**Reversed-phase negative-mode metabolites in venous whole blood of adult women collected on volumetric microsamplers**

Venous EDTA blood from adult women in a pregnancy-related cohort was sampled with 10 µL volumetric absorptive microsamplers, dried, extracted with water and acetonitrile, and analysed by untargeted reversed-phase LC-MS in negative ion mode. Negative mode favours acidic species such as free fatty acids, sulfated steroids and conjugated bile acids.

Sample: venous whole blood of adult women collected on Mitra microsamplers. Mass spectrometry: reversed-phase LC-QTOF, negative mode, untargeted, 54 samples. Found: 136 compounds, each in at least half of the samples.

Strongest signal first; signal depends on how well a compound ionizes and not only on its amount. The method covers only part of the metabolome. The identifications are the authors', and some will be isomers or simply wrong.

• LPC 16:0
• LPC 18:0
• LPC 18:2
• SM 18:1;O2/16:0
• LPC 18:1
• PC 18:0_18:2
• Cholesterol sulfate
• Dehydroepiandrosterone sulfate
• Arachidonic acid
• Oleic acid
• LPE 16:0
• LPE 18:1
• PC 18:2_18:2
• LPE 18:0
• PC O-16:0/2:0
• p-Cresol sulfate
• Palmitic acid
• Linoleic acid
• 2-Oxoglutaric acid
• SM 18:1_18:1
• Azelaic acid
• Docosahexaenoic acid
• PC O-16:0/20:4
• Glycochenodeoxycholic acid
• Sphingosine 1-phosphate
• LPC 14:0
• Caprylic acid
• LPC 17:0
• 9-HODE
• POVPC
• PC O-16:0/20:5
• LPA 18:1
• 13-HODE
• Palmitoleic acid
• Salicylic acid
• Adrenic acid
• Ethyl glucuronide
• Glycodeoxycholic acid
• Docosapentaenoic acid
• FA 20:3
• Indoxyl sulfate
• SM
• 3-Methyl-2-oxovaleric acid
• PE 18:2_18:2
• Cer 18:1;O2/16:0
• Pregnenolone sulfate
• EPA
• Taurochenodeoxycholic acid
• Sphinganine 1-phosphate
• Perfluoroheptanoic acid
• 2-Hydroxybutyric acid
• Deoxycholic acid
• Linolenic acid
• LPC 20:0
• Heptadecanoic acid
• 1-Hexadecanol
• Glycocholic acid
• 9-HpODE or 13-HpODE
• Cortisol
• 12,13-EpOME or 9,10-EpOME
• N-Palmitoyl taurine
• Androsterone glucuronide or Etiocholanolone glucuronide
• 10-Hydroxydecanoic acid
• Taurodeoxycholic acid
• Glycoursodeoxycholic acid
• PC O-16:0/22:6
• Phenylacetylglutamine
• MG 18:2
• Cortisone
• Hippuric acid
• CAR 16:0
• Myristic acid
• Dimethyl phosphate
• Pregnanediol glucuronide
• Perfluorohexanoic acid
• NNAL
• MG 18:1
• Cer 18:1;O2/18:1
• Lauric acid
• 4-Aminobenzoic acid or Anthranilic acid
• PE 16:0_16:0
• LPC 22:0
• LPC 24:0
• Androstanediol glucuronide
• LPC 26:0
• Cortolone
• Xanthurenic acid
• 3-Hydroxyanthranilic acid
• Thyroxine
• Taurocholic acid
• Hyodeoxycholic acid or Ursodeoxycholic acid
• PC O-18:0/2:0
• Taurolithocholic acid
• DHEA sulfate
• Taurohyodeoxycholic acid or Tauroursodeoxycholic acid
• FA 24:1
• Phenylacetic acid
• 12-Hydroxydodecanoic acid
• Palmitoylethanolamide
• Hydroxyphenyllactic acid
• Pimelic acid
• 9,10-DiHOME
• p-Cresol
• Corticosterone or Cortexolone
• Vanillylmandelic acid
• Estriol 16-glucuronide
• Pentachlorophenol
• Mandelic acid or 3-Hydroxyphenylacetic acid
• MG 20:4
• Bilirubin
• Perfluorooctanesulfonic acid
• CAR 18:0
• 4-Hydroxyphenylacetic acid or 2-Hydroxyphenylacetic acid
• Mono(2,7-dimethyl-7-carboxyheptyl) phthalate
• 12,13-DiHOME
• 2,2',4,4'-Tetrahydroxybenzophenone
• 5-Hydroxyindoleacetic acid
• S-Hexylglutathione
• Cholesterol
• N-Acetylphenylalanine
• Indole-3-carboxylic acid
• 11beta-Hydroxyandrosterone
• Lithocholic acid
• 2,4,6-Trichlorophenol
• 21-Hydroxypregnenolone
• 4-Hydroxybenzoic acid
• Indoleacetaldehyde
• Perfluoropentanoic acid
• Glycolithocholic acid
• Indole-3-ethanol
• Monoethyl phthalate
• Perfluorotridecanoic acid
• Indole-3-acetic acid
• 3,5,6-Trichloro-2-pyridinol
• 3-Hydroxybenzoic acid
• Perfluoroheptanesulfonic acid

Lysophosphatidylcholines lead the ranking, interleaved with sphingomyelin and phosphatidylcholine, followed by sulfated steroids (cholesterol sulfate, DHEA sulfate) and free fatty acids including arachidonic, oleic and palmitic acid. Uremic-toxin-type gut microbial products (p-cresol sulfate, indoxyl sulfate), the alcohol-intake marker ethyl glucuronide and perfluorinated alkyl acids are also detected, the latter reflecting environmental exposure.